**ribBA – Riboflavin biosynthesis protein RibBA, Bacteroides thetaiotaomicron**

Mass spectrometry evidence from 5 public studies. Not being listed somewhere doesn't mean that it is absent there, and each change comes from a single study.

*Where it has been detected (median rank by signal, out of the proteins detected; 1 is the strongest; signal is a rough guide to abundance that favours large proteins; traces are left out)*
- cultured cells [#280 of 1900 (4 studies, 190 to 410)]
- cultured cells (Bacteroides thetaiotaomicron with Agathobacter rectalis) [#390 of 2000 (1 study)]

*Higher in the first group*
- outer membrane vesicles from cultures of Bacteroides thetaiotaomicron VPI-5482 | glucose-6-phosphate dehydrogenase (BT1221) deletion vs wild type | quantified only in G6PDH deletion (n=5)

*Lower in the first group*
- Bacteroides thetaiotaomicron VPI-5482 cultures in minimal medium | egg-white protein vs glucose as sole carbon source | 2.4× (n=3)
- Bacteroides thetaiotaomicron VPI-5482 cultures in minimal medium | mucin vs glucose as sole carbon source | 2.2× (n=3)
- Bacteroides thetaiotaomicron VPI-5482 cultures in minimal medium | soy protein vs glucose as sole carbon source | 2.1× (n=3)
- Bacteroides thetaiotaomicron VPI-5482 cultures in minimal medium | yeast protein vs glucose as sole carbon source | 1.8× (n=3)